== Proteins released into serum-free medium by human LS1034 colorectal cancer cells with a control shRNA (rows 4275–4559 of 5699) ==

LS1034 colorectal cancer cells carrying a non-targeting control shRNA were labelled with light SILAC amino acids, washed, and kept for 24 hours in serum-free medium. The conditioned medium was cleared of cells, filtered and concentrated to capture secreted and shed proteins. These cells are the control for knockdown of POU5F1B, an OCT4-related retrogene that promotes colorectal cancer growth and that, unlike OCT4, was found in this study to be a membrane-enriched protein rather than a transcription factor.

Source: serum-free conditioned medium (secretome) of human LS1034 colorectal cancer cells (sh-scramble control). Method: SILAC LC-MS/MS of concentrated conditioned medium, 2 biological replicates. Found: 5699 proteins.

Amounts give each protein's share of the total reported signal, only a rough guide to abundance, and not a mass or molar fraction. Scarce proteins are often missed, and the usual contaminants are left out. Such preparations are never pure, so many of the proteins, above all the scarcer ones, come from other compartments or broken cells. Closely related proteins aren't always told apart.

gene name,accession,protein name,amount (ppm),detected in,usual location
STK38L,Q9Y2H1,Serine/threonine-protein kinase 38-like,1.6,2/2,cytoplasm and cytoskeleton
CYLD,Q9NQC7,Ubiquitin carboxyl-terminal hydrolase CYLD,1.6,2/2,cytoplasm and perinuclear region
C2orf49,Q9BVC5,Ashwin,1.6,1/2,nucleus
FUT8,Q9BYC5,"Alpha-(1,6)-fucosyltransferase",1.6,2/2,Golgi
ASAP2,O43150,"Arf-GAP with SH3 domain, ANK repeat and PH domain-containing protein 2",1.6,2/2,cytoplasm and Golgi
ARHGEF10L,Q9HCE6,Rho guanine nucleotide exchange factor 10-like protein,1.6,2/2,cytoplasm
SIPA1L3,O60292,Signal-induced proliferation-associated 1-like protein 3,1.6,2/2,apical cell membrane
HNF1B,P35680,Hepatocyte nuclear factor 1-beta,1.6,2/2,nucleus
PRKRA,O75569,Interferon-inducible double-stranded RNA-dependent protein kinase activator A,1.6,1/2,cytoplasm and perinuclear region
RIGI,O95786,Antiviral innate immune response receptor RIG-I,1.6,2/2,cytoplasm and cell projection
DCAF5,Q96JK2,DDB1- and CUL4-associated factor 5,1.6,2/2,
THOC2,Q8NI27,THO complex subunit 2,1.6,2/2,nucleus and cytoplasm
PTAR1,Q7Z6K3,Protein prenyltransferase alpha subunit repeat-containing protein 1,1.6,1/2,
TRIM24,O15164,Transcription intermediary factor 1-alpha,1.6,2/2,nucleus and cytoplasm
FRAS1,Q86XX4,Extracellular matrix organizing protein FRAS1,1.6,2/2,cell membrane
DGCR8,Q8WYQ5,Microprocessor complex subunit DGCR8,1.6,2/2,nucleus and nucleolus
PIGV,Q9NUD9,"GPI alpha-1,6-mannosyltransferase 2",1.6,2/2,endoplasmic reticulum
TGOLN2,O43493,Trans-Golgi network integral membrane protein 2,1.6,2/2,cell membrane and Golgi
DNAJA4,Q8WW22,DnaJ homolog subfamily A member 4,1.6,1/2,membrane
NCAM1,P13591,Neural cell adhesion molecule 1,1.6,2/2,cell membrane and secreted
DIAPH2,O60879,Protein diaphanous homolog 2,1.6,2/2,cytoplasm and cytosol
SCFD2,Q8WU76,Sec1 family domain-containing protein 2,1.6,1/2,
MBP,P02686,Myelin basic protein,1.6,2/2,myelin membrane and nucleus
KDF1,Q8NAX2,Keratinocyte differentiation factor 1,1.6,2/2,cytoplasm and cell junction
TFAM,Q00059,"Transcription factor A, mitochondrial",1.6,2/2,mitochondrion
ERLIN2,O94905,Erlin-2,1.6,1/2,endoplasmic reticulum
USP42,Q9H9J4,Ubiquitin carboxyl-terminal hydrolase 42,1.6,2/2,
GLTP,Q9NZD2,Glycolipid transfer protein,1.5,2/2,cytoplasm
SLC7A5,Q01650,Large neutral amino acids transporter small subunit 1,1.5,2/2,apical cell membrane and cell membrane
GINM1,Q9NU53,Glycoprotein integral membrane protein 1,1.5,2/2,membrane
UBE2F,Q969M7,NEDD8-conjugating enzyme UBE2F,1.5,2/2,
ARID3B,Q8IVW6,AT-rich interactive domain-containing protein 3B,1.5,2/2,nucleus
METTL14,Q9HCE5,N(6)-adenosine-methyltransferase non-catalytic subunit METTL14,1.5,1/2,nucleus
CNOT11,Q9UKZ1,CCR4-NOT transcription complex subunit 11,1.5,2/2,cytoplasm and nucleus
VGLL4,Q14135,Transcription cofactor vestigial-like protein 4,1.5,1/2,nucleus
MARVELD2,Q8N4S9,MARVEL domain-containing protein 2,1.5,2/2,cell membrane and cell junction
PHKG2,P15735,"Phosphorylase b kinase gamma catalytic chain, liver/testis isoform",1.5,2/2,
FECH,P22830,"Ferrochelatase, mitochondrial",1.5,2/2,mitochondrion
ZNF33A/ZNF33B,Q06730,Zinc finger protein 33A,1.5,2/2,nucleus
MPLKIP,Q8TAP9,M-phase-specific PLK1-interacting protein,1.5,2/2,nucleus and cytoplasm
DIS3L2,Q8IYB7,DIS3-like exonuclease 2,1.5,2/2,cytoplasm and p-body
TBC1D31,Q96DN5,TBC1 domain family member 31,1.5,2/2,cytoplasm and cytoskeleton
APOL2,Q9BQE5,Apolipoprotein L2,1.5,2/2,cytoplasm
HCFC2,Q9Y5Z7,Host cell factor 2,1.5,1/2,cytoplasm and nucleus
RSPRY1,Q96DX4,RING finger and SPRY domain-containing protein 1,1.5,1/2,secreted
TRIM56,Q9BRZ2,E3 ubiquitin-protein ligase TRIM56,1.5,2/2,cytoplasm
ANAPC2,Q9UJX6,Anaphase-promoting complex subunit 2,1.5,2/2,
COMMD1,Q8N668,COMM domain-containing protein 1,1.5,2/2,nucleus and cytoplasm
MAML1,Q92585,Mastermind-like protein 1,1.5,2/2,nucleus
WASL,O00401,Actin nucleation-promoting factor WASL,1.5,2/2,cytoplasm and cytoskeleton
NXPE3,Q969Y0,NXPE family member 3,1.5,2/2,secreted
RAB2B,Q8WUD1,Ras-related protein Rab-2B,1.5,2/2,cell membrane and endoplasmic reticulum
RFC1,P35251,Replication factor C subunit 1,1.5,2/2,nucleus
FAM76B,Q5HYJ3,Protein FAM76B,1.5,1/2,nucleus
ZHX1,Q9UKY1,Zinc fingers and homeoboxes protein 1,1.5,2/2,nucleus
ABCD1,P33897,ATP-binding cassette sub-family D member 1,1.5,1/2,peroxisome and mitochondrion
GALK1,P51570,Galactokinase,1.5,2/2,
LMAN2L,Q9H0V9,VIP36-like protein,1.5,2/2,endoplasmic reticulum and Golgi
MORC3,Q14149,MORC family CW-type zinc finger protein 3,1.5,2/2,nucleus and nucleoplasm
UBA7,P41226,Ubiquitin-like modifier-activating enzyme 7,1.5,2/2,cytoplasm and nucleus
HEATR1,Q9H583,HEAT repeat-containing protein 1,1.5,1/2,nucleus and nucleolus
RARRES2,Q99969,Retinoic acid receptor responder protein 2,1.5,2/2,secreted
TMEM87A,Q8NBN3,Transmembrane protein 87A,1.5,2/2,cell membrane and Golgi
PDGFB,P01127,Platelet-derived growth factor subunit B,1.5,1/2,secreted
FOXJ2,Q9P0K8,Forkhead box protein J2,1.5,2/2,nucleus
SOX13,Q9UN79,Transcription factor SOX-13,1.5,2/2,nucleus and cytoplasm
USP54,Q70EL1,Ubiquitin carboxyl-terminal hydrolase 54,1.5,2/2,
NELFB,Q8WX92,Negative elongation factor B,1.5,2/2,nucleus
DRAM2,Q6UX65,DNA damage-regulated autophagy modulator protein 2,1.5,2/2,lysosome and photoreceptor inner segment
MMP7,P09237,Matrilysin,1.5,2/2,secreted and extracellular space
SCYL2,Q6P3W7,SCY1-like protein 2,1.5,1/2,cytoplasmic vesicle and clathrin-coated vesicle
WIZ,O95785,Protein Wiz,1.5,2/2,nucleus
HECTD4,Q9Y4D8,Probable E3 ubiquitin-protein ligase HECTD4,1.5,1/2,membrane
SAMD4B,Q5PRF9,Protein Smaug homolog 2,1.5,2/2,cytoplasm and nucleus
ALG13,Q9NP73,UDP-N-acetylglucosamine transferase subunit ALG13,1.5,2/2,endoplasmic reticulum
CDX2,Q99626,Homeobox protein CDX-2,1.5,2/2,nucleus
PDPK1/PDPK2P,O15530,3-phosphoinositide-dependent protein kinase 1,1.5,1/2,cytoplasm and nucleus
CCNA2,P20248,Cyclin-A2,1.5,1/2,nucleus and cytoplasm
GPD2,P43304,"Glycerol-3-phosphate dehydrogenase, mitochondrial",1.5,1/2,mitochondrion
ZNF451,Q9Y4E5,E3 SUMO-protein ligase ZNF451,1.5,2/2,nucleus and pml body
MYO9A,B2RTY4,Unconventional myosin-IXa,1.5,1/2,membrane and cytoplasm
ANKS4B,Q8N8V4,Ankyrin repeat and SAM domain-containing protein 4B,1.5,1/2,cell projection and microvillus
ZC3HC1,Q86WB0,Zinc finger C3HC-type protein 1,1.5,2/2,nucleus
MED23,Q9ULK4,Mediator of RNA polymerase II transcription subunit 23,1.5,2/2,nucleus
RBCK1,Q9BYM8,RanBP-type and C3HC4-type zinc finger-containing protein 1,1.4,2/2,
CRAT,P43155,Carnitine O-acetyltransferase,1.4,2/2,endoplasmic reticulum and peroxisome
ZNF148,Q9UQR1,Zinc finger protein 148,1.4,1/2,nucleus
PPP1R1B,Q9UD71,Protein phosphatase 1 regulatory subunit 1B,1.4,2/2,cytoplasm
FERMT3,Q86UX7,Fermitin family homolog 3,1.4,2/2,cell projection and podosome
N4BP1,O75113,NEDD4-binding protein 1,1.4,1/2,cytoplasm and cytosol
TSPYL2,Q9H2G4,Testis-specific Y-encoded-like protein 2,1.4,2/2,nucleus and cytoplasm
CCDC88C,Q9P219,Protein Daple,1.4,2/2,cytoplasm and cell junction
PRKAG1,P54619,5'-AMP-activated protein kinase subunit gamma-1,1.4,2/2,
PSTPIP2,Q9H939,Proline-serine-threonine phosphatase-interacting protein 2,1.4,2/2,cytoplasm and membrane
GCC1,Q96CN9,GRIP and coiled-coil domain-containing protein 1,1.4,2/2,cytoplasm and Golgi
EHMT2,Q96KQ7,Histone-lysine N-methyltransferase EHMT2,1.4,2/2,nucleus and chromosome
PLEKHF1,Q96S99,Pleckstrin homology domain-containing family F member 1,1.4,1/2,nucleus and cytoplasm
NAT14,Q8WUY8,Probable N-acetyltransferase 14,1.4,1/2,membrane
RRP8,O43159,Ribosomal RNA-processing protein 8,1.4,2/2,nucleus and nucleolus
CRABP2,P29373,Cellular retinoic acid-binding protein 2,1.4,2/2,cytoplasm and endoplasmic reticulum
MCEE,Q96PE7,"Methylmalonyl-CoA epimerase, mitochondrial",1.4,2/2,mitochondrion
PTPN14,Q15678,Tyrosine-protein phosphatase non-receptor type 14,1.4,2/2,cytoplasm and cytoskeleton
AJUBA,Q96IF1,LIM domain-containing protein ajuba,1.4,2/2,cytoplasm and cytoskeleton
NRAS,P01111,GTPase NRas,1.4,1/2,cell membrane and Golgi
SUN1,O94901,SUN domain-containing protein 1,1.4,1/2,nucleus
SHROOM3,Q8TF72,Protein Shroom3,1.4,2/2,cell junction and adherens junction
TUBGCP4,Q9UGJ1,Gamma-tubulin complex component 4,1.4,2/2,cytoplasm and cytoskeleton
ZNG1C/ZNG1E/ZNG1F,Q5JTY5,Zinc-regulated GTPase metalloprotein activator 1C,1.4,2/2,nucleus
AGAP1,Q9UPQ3,"Arf-GAP with GTPase, ANK repeat and PH domain-containing protein 1",1.4,2/2,cytoplasm
PPP1R3D,O95685,Protein phosphatase 1 regulatory subunit 3D,1.4,2/2,
TBL3,Q12788,Transducin beta-like protein 3,1.4,2/2,nucleus and nucleolus
PLXND1,Q9Y4D7,Plexin-D1,1.4,2/2,cell membrane and cell projection
GATAD2B,Q8WXI9,Transcriptional repressor p66-beta,1.4,2/2,nucleus and chromosome
TOE1,Q96GM8,Target of EGR1 protein 1,1.4,2/2,nucleus and nucleolus
SERPINA4,P29622,Kallistatin,1.4,2/2,secreted
PPP1R12C,Q9BZL4,Protein phosphatase 1 regulatory subunit 12C,1.4,2/2,cytoplasm and cytoskeleton
RECQL5,O94762,ATP-dependent DNA helicase Q5,1.4,1/2,nucleus and nucleoplasm
GPN1,Q9HCN4,GPN-loop GTPase 1,1.4,2/2,cytoplasm and nucleus
KIF3B,O15066,Kinesin-like protein KIF3B,1.4,2/2,cytoplasm and cytoskeleton
SHKBP1,Q8TBC3,SH3KBP1-binding protein 1,1.4,2/2,lysosome
ERI3,O43414,ERI1 exoribonuclease 3,1.4,2/2,
NDOR1,Q9UHB4,NADPH-dependent diflavin oxidoreductase 1,1.4,2/2,cytoplasm and perinuclear region
KALRN,O60229,Kalirin,1.4,2/2,cytoplasm and cytoskeleton
CYB5R1,Q9UHQ9,NADH-cytochrome b5 reductase 1,1.4,1/2,membrane
CLASRP,Q8N2M8,CLK4-associating serine/arginine rich protein,1.4,1/2,nucleus
KDM2B,Q8NHM5,Lysine-specific demethylase 2B,1.4,2/2,nucleus and nucleolus
FER,P16591,Tyrosine-protein kinase Fer,1.4,2/2,cytoplasm and cytoskeleton
MKLN1,Q9UL63,Muskelin,1.4,2/2,cytoplasm and cytosol
ARF4,P18085,ADP-ribosylation factor 4,1.4,2/2,Golgi and membrane
ATE1,O95260,Arginyl-tRNA--protein transferase 1,1.4,1/2,nucleus and cytoplasm
MZT2B,Q6NZ67,Mitotic-spindle organizing protein 2B,1.4,2/2,cytoplasm and cytoskeleton
UBL3,O95164,Ubiquitin-like protein 3,1.4,1/2,cell membrane
MED9,Q9NWA0,Mediator of RNA polymerase II transcription subunit 9,1.4,2/2,nucleus
AKT2,P31751,RAC-beta serine/threonine-protein kinase,1.4,2/2,cytoplasm and nucleus
QRICH1,Q2TAL8,Transcriptional regulator QRICH1,1.4,2/2,nucleus and cytoplasm
RPL22L1,Q6P5R6,Ribosomal protein eL22-like,1.4,2/2,
ARNT,P27540,Aryl hydrocarbon receptor nuclear translocator,1.3,2/2,nucleus
LRP12,Q9Y561,Low-density lipoprotein receptor-related protein 12,1.3,2/2,membrane and coated pit
ANAPC7,Q9UJX3,Anaphase-promoting complex subunit 7,1.3,2/2,cytoplasm and cytoskeleton
LSG1,Q9H089,Large subunit GTPase 1 homolog,1.3,2/2,cytoplasm and endoplasmic reticulum
HELZ2,Q9BYK8,3'-5' exoribonuclease HELZ2,1.3,1/2,cytoplasm
SUSD1,Q6UWL2,Sushi domain-containing protein 1,1.3,1/2,membrane
LRRC57,Q8N9N7,Leucine-rich repeat-containing protein 57,1.3,2/2,membrane
TLR3,O15455,Toll-like receptor 3,1.3,2/2,endoplasmic reticulum and endosome membrane
CD74,P04233,HLA class II histocompatibility antigen gamma chain,1.3,1/2,cell membrane and endoplasmic reticulum
ROBO1,Q9Y6N7,Roundabout homolog 1,1.3,1/2,cell membrane and cell projection
CDC6,Q99741,Cell division control protein 6 homolog,1.3,1/2,nucleus and cytoplasm
ZFYVE16,Q7Z3T8,Zinc finger FYVE domain-containing protein 16,1.3,2/2,cytoplasm and early endosome membrane
FARP2,O94887,"FERM, ARHGEF and pleckstrin domain-containing protein 2",1.3,2/2,
ATG9A,Q7Z3C6,Autophagy-related protein 9A,1.3,2/2,preautophagosomal structure membrane and cytoplasmic vesicle
GLS,O94925,"Glutaminase kidney isoform, mitochondrial",1.3,1/2,mitochondrion and cytoplasm
VPS41,P49754,Vacuolar protein sorting-associated protein 41 homolog,1.3,2/2,endosome membrane and late endosome membrane
C4orf33,Q8N1A6,UPF0462 protein C4orf33,1.3,2/2,
RAD18,Q9NS91,E3 ubiquitin-protein ligase RAD18,1.3,2/2,nucleus and cytoplasm
SAR1A,Q9NR31,Small COPII coat GTPase SAR1A,1.3,2/2,endoplasmic reticulum and Golgi
AP3S1,Q92572,AP-3 complex subunit sigma-1,1.3,1/2,Golgi and cytoplasmic vesicle membrane
CDC16,Q13042,Cell division cycle protein 16 homolog,1.3,2/2,cytoplasm and cytoskeleton
HERC2,O95714,E3 ubiquitin-protein ligase HERC2,1.3,2/2,cytoplasm and cytoskeleton
MED28,Q9H204,Mediator of RNA polymerase II transcription subunit 28,1.3,2/2,nucleus and cytoplasm
GTF2IRD1,Q9UHL9,General transcription factor II-I repeat domain-containing protein 1,1.3,1/2,nucleus
SIGMAR1,Q99720,Sigma non-opioid intracellular receptor 1,1.3,1/2,nucleus and cytoplasmic vesicle
FGD6,Q6ZV73,"FYVE, RhoGEF and PH domain-containing protein 6",1.3,2/2,cytoplasm and cytoskeleton
CP,P00450,Ceruloplasmin,1.3,1/2,secreted
KAT8,Q9H7Z6,Histone acetyltransferase KAT8,1.3,2/2,nucleus and chromosome
MNT,Q99583,Max-binding protein MNT,1.3,1/2,nucleus
ANGPTL4,Q9BY76,Angiopoietin-related protein 4,1.3,1/2,secreted and extracellular space
GNE,Q9Y223,Bifunctional UDP-N-acetylglucosamine 2-epimerase/N-acetylmannosamine kinase,1.3,1/2,cytoplasm and cytosol
LRIF1,Q5T3J3,Ligand-dependent nuclear receptor-interacting factor 1,1.3,2/2,chromosome and nucleus
TP53RK,Q96S44,EKC/KEOPS complex subunit TP53RK,1.3,2/2,cytoplasm and nucleus
EPN3,Q9H201,Epsin-3,1.3,2/2,cytoplasm and perinuclear region
MIOS,Q9NXC5,GATOR2 complex protein MIOS,1.3,2/2,lysosome
TASP1,Q9H6P5,Threonine aspartase 1,1.3,2/2,
CFAP36,Q96G28,Cilia- and flagella-associated protein 36,1.3,2/2,nucleus and cytoplasm
CTR9,Q6PD62,RNA polymerase-associated protein CTR9 homolog,1.3,2/2,nucleus
ALAS1,P13196,"5-aminolevulinate synthase, non-specific, mitochondrial",1.3,1/2,mitochondrion
AP4S1,Q9Y587,AP-4 complex subunit sigma-1,1.3,2/2,Golgi
REEP4,Q9H6H4,Receptor expression-enhancing protein 4,1.3,1/2,endoplasmic reticulum
CYC1,P08574,"Cytochrome c1, heme protein, mitochondrial",1.3,2/2,mitochondrion
ESRP1,Q6NXG1,Epithelial splicing regulatory protein 1,1.3,1/2,nucleus
NSMCE3,Q96MG7,Non-structural maintenance of chromosomes element 3 homolog,1.3,2/2,cytoplasm and nucleus
KIAA1671,Q9BY89,Uncharacterized protein KIAA1671,1.3,2/2,
SDCCAG8,Q86SQ7,Serologically defined colon cancer antigen 8,1.3,2/2,cytoplasm and cytoskeleton
LARGE2,Q8N3Y3,Xylosyl- and glucuronyltransferase LARGE2,1.3,2/2,Golgi
XPO6,Q96QU8,Exportin-6,1.3,2/2,nucleus and cytoplasm
RABGAP1L,Q5R372,Rab GTPase-activating protein 1-like,1.3,1/2,cytoplasmic vesicle and early endosome
DVL1P1/DVL1,P54792,Putative segment polarity protein dishevelled homolog DVL1P1,1.3,1/2,cytoplasm
RXYLT1,Q9Y2B1,Ribitol-5-phosphate xylosyltransferase 1,1.3,2/2,Golgi
GASK1B,Q6UWH4,Golgi-associated kinase 1B,1.2,2/2,Golgi
CPNE2,Q96FN4,Copine-2,1.2,2/2,cytoplasm and nucleus
VRK2,Q86Y07,Serine/threonine-protein kinase VRK2,1.2,2/2,cytoplasm and endoplasmic reticulum
SDF2,Q99470,Stromal cell-derived factor 2,1.2,2/2,secreted
SLC7A1,P30825,High affinity cationic amino acid transporter 1,1.2,2/2,cell membrane
MRPS5,P82675,Small ribosomal subunit protein uS5m,1.2,1/2,mitochondrion
GPX2,P18283,Glutathione peroxidase 2,1.2,2/2,cytoplasm and cytosol
B4GALT3,O60512,"Beta-1,4-galactosyltransferase 3",1.2,2/2,Golgi
MACROD1,Q9BQ69,ADP-ribose glycohydrolase MACROD1,1.2,1/2,nucleus
DNAJB12,Q9NXW2,DnaJ homolog subfamily B member 12,1.2,1/2,endoplasmic reticulum and nucleus
EIF4G3,A0A0U1RQK7,Eukaryotic translation initiation factor 4 gamma 3,1.2,2/2,
TAF4,O00268,Transcription initiation factor TFIID subunit 4,1.2,2/2,nucleus
MFSD9,Q8NBP5,Major facilitator superfamily domain-containing protein 9,1.2,2/2,membrane
CYP2S1,Q96SQ9,Cytochrome P450 2S1,1.2,1/2,endoplasmic reticulum and microsome membrane
MSL1,Q68DK7,Male-specific lethal 1 homolog,1.2,2/2,nucleus and nucleoplasm
IFIT2,P09913,Interferon-induced protein with tetratricopeptide repeats 2,1.2,2/2,cytoplasm and endoplasmic reticulum
XXYLT1,Q8NBI6,Xyloside xylosyltransferase 1,1.2,2/2,endoplasmic reticulum
ACOT9,Q9Y305,"Acyl-coenzyme A thioesterase 9, mitochondrial",1.2,2/2,mitochondrion
SZT2,Q5T011,KICSTOR complex protein SZT2,1.2,1/2,lysosome and peroxisome
SCAND1,P57086,SCAN domain-containing protein 1,1.2,2/2,nucleus
IGF2BP1,Q9NZI8,Insulin-like growth factor 2 mRNA-binding protein 1,1.2,2/2,nucleus and cytoplasm
NAF1,Q96HR8,H/ACA ribonucleoprotein complex non-core subunit NAF1,1.2,2/2,cytoplasm and nucleus
QRSL1,Q9H0R6,"Glutamyl-tRNA(Gln) amidotransferase subunit A, mitochondrial",1.2,1/2,mitochondrion
MAPK8,P45983,Mitogen-activated protein kinase 8,1.2,2/2,cytoplasm and nucleus
MTHFSD,Q2M296,Methenyltetrahydrofolate synthase domain-containing protein,1.2,2/2,
MAP2K2,P36507,Dual specificity mitogen-activated protein kinase kinase 2,1.2,2/2,cytoplasm and membrane
TSC22D1,Q15714,TSC22 domain family protein 1,1.2,2/2,cytoplasm and nucleus
DHX35,Q9H5Z1,Probable ATP-dependent RNA helicase DHX35,1.2,1/2,
ARID4A,P29374,AT-rich interactive domain-containing protein 4A,1.2,1/2,nucleus
FBXW9,Q5XUX1,F-box/WD repeat-containing protein 9,1.2,2/2,
HDAC11,Q96DB2,Histone deacetylase 11,1.2,1/2,nucleus
ARHGEF1,Q92888,Rho guanine nucleotide exchange factor 1,1.2,2/2,cytoplasm and membrane
PPP4R3B,Q5MIZ7,Serine/threonine-protein phosphatase 4 regulatory subunit 3B,1.2,2/2,cytoplasm and cytoskeleton
TBC1D13,Q9NVG8,TBC1 domain family member 13,1.2,1/2,membrane and cytoplasm
CEP97,Q8IW35,Centrosomal protein of 97 kDa,1.2,2/2,cytoplasm and cytoskeleton
BRD2,P25440,Bromodomain-containing protein 2,1.2,2/2,nucleus and chromosome
LARP4B,Q92615,La-related protein 4B,1.2,2/2,cytoplasm and cytosol
FIG4,Q92562,Polyphosphoinositide phosphatase,1.2,1/2,endosome membrane
GGA1,Q9UJY5,ADP-ribosylation factor-binding protein GGA1,1.2,1/2,Golgi and endosome membrane
RSBN1,Q5VWQ0,Lysine-specific demethylase 9,1.2,1/2,nucleus
IL17C,Q9P0M4,Interleukin-17C,1.2,2/2,secreted
GPCPD1,Q9NPB8,Glycerophosphocholine phosphodiesterase GPCPD1,1.2,1/2,cytoplasm and cytosol
FOXJ3,Q9UPW0,Forkhead box protein J3,1.2,1/2,nucleus
POGLUT3,Q7Z4H8,Protein O-glucosyltransferase 3,1.2,2/2,endoplasmic reticulum
MED15,Q96RN5,Mediator of RNA polymerase II transcription subunit 15,1.2,2/2,cytoplasm and nucleus
ASPN,Q9BXN1,Asporin,1.2,2/2,secreted and extracellular space
BAD,Q92934,Bcl2-associated agonist of cell death,1.2,2/2,mitochondrion and cytoplasm
NACC1,Q96RE7,Nucleus accumbens-associated protein 1,1.2,2/2,nucleus and cytoplasm
RPTN,Q6XPR3,Repetin,1.2,1/2,secreted and extracellular space
KREMEN1,Q96MU8,Kremen protein 1,1.2,2/2,cell membrane
E2F4,Q16254,Transcription factor E2F4,1.2,1/2,nucleus
UBASH3B,Q8TF42,Ubiquitin-associated and SH3 domain-containing protein B,1.2,2/2,cytoplasm and nucleus
HTRA2,O43464,"Serine protease HTRA2, mitochondrial",1.2,1/2,mitochondrion and endoplasmic reticulum
VAMP5,O95183,Vesicle-associated membrane protein 5,1.2,1/2,cell membrane and endomembrane system
RALGPS2,Q86X27,Ras-specific guanine nucleotide-releasing factor RalGPS2,1.2,2/2,cytoplasm and cell membrane
ZNF316,A6NFI3,Zinc finger protein 316,1.2,1/2,nucleus
C2,P06681,Complement C2,1.2,2/2,secreted and cell surface
ZNF579,Q8NAF0,Zinc finger protein 579,1.2,2/2,nucleus
ZFAND2B,Q8WV99,AN1-type zinc finger protein 2B,1.2,2/2,endoplasmic reticulum
FSCN1,Q16658,Fascin,1.2,2/2,cytoplasm and cytosol
BLTP3B,A0JNW5,Bridge-like lipid transfer protein family member 3B,1.2,1/2,cytoplasm and cytosol
RPL29,P47914,Large ribosomal subunit protein eL29,1.2,2/2,cytoplasm
CHD7,Q9P2D1,Chromodomain-helicase-DNA-binding protein 7,1.2,1/2,nucleus and nucleolus
TRIO,O75962,Triple functional domain protein,1.2,1/2,cytoplasm and cell projection
FGD3,Q5JSP0,"FYVE, RhoGEF and PH domain-containing protein 3",1.2,2/2,cytoplasm and cytoskeleton
LMTK2,Q8IWU2,Serine/threonine-protein kinase LMTK2,1.2,2/2,membrane
DUSP12,Q9UNI6,Dual specificity protein phosphatase 12,1.2,2/2,nucleus and cytoplasm
ZSCAN32,Q9NX65,Zinc finger and SCAN domain-containing protein 32,1.2,1/2,nucleus
ERF,P50548,ETS domain-containing transcription factor ERF,1.2,2/2,nucleus
PMS2,P54278,Mismatch repair endonuclease PMS2,1.2,2/2,nucleus
GOLGA7,Q7Z5G4,Golgin subfamily A member 7,1.2,2/2,Golgi
TSC22D2,O75157,TSC22 domain family protein 2,1.2,2/2,
COMMD2,Q86X83,COMM domain-containing protein 2,1.2,2/2,cytoplasm
DCAF16,Q9NXF7,DDB1- and CUL4-associated factor 16,1.2,1/2,nucleus
GSDMD,P57764,Gasdermin-D,1.2,1/2,cytoplasm and cytosol
POLR3B,Q9NW08,DNA-directed RNA polymerase III subunit RPC2,1.2,2/2,nucleus and cytoplasm
PHACTR4,Q8IZ21,Phosphatase and actin regulator 4,1.2,2/2,cytoplasm and cell projection
HABP4,Q5JVS0,Intracellular hyaluronan-binding protein 4,1.2,2/2,nucleus and cytoplasm
COIL,P38432,Coilin,1.2,2/2,nucleus and cajal body
FOXP4,Q8IVH2,Forkhead box protein P4,1.2,2/2,nucleus
LPIN2,Q92539,Phosphatidate phosphatase LPIN2,1.2,2/2,nucleus and cytoplasm
ERP27,Q96DN0,Endoplasmic reticulum resident protein 27,1.2,2/2,endoplasmic reticulum
CNOT6L,Q96LI5,CCR4-NOT transcription complex subunit 6-like,1.2,2/2,cytoplasm and nucleus
GAL3ST1,Q99999,Galactosylceramide sulfotransferase,1.1,2/2,Golgi
SREK1,Q8WXA9,Splicing regulatory glutamine/lysine-rich protein 1,1.1,2/2,nucleus
DNAJB6,O75190,DnaJ homolog subfamily B member 6,1.1,1/2,cytoplasm and perinuclear region
CDC42BPA,Q5VT25,Serine/threonine-protein kinase MRCK alpha,1.1,2/2,cytoplasm and cell projection
PBLD,P30039,Phenazine biosynthesis-like domain-containing protein,1.1,2/2,
ALDH18A1,P54886,Delta-1-pyrroline-5-carboxylate synthase,1.1,1/2,mitochondrion
SLAIN2,Q9P270,SLAIN motif-containing protein 2,1.1,2/2,cytoplasm and cytoskeleton
RGN,Q15493,Regucalcin,1.1,1/2,cytoplasm
COMMD8,Q9NX08,COMM domain-containing protein 8,1.1,1/2,cytoplasm and nucleus
YEATS2,Q9ULM3,YEATS domain-containing protein 2,1.1,1/2,nucleus
NOC3L,Q8WTT2,Nucleolar complex protein 3 homolog,1.1,2/2,nucleus and nucleolus
MBNL1,Q9NR56,Muscleblind-like protein 1,1.1,1/2,nucleus and cytoplasm
ADM,P35318,Pro-adrenomedullin,1.1,2/2,secreted
CASP2,P42575,Caspase-2,1.1,1/2,
KDM8,Q8N371,Bifunctional peptidase and arginyl-hydroxylase JMJD5,1.1,2/2,nucleus and chromosome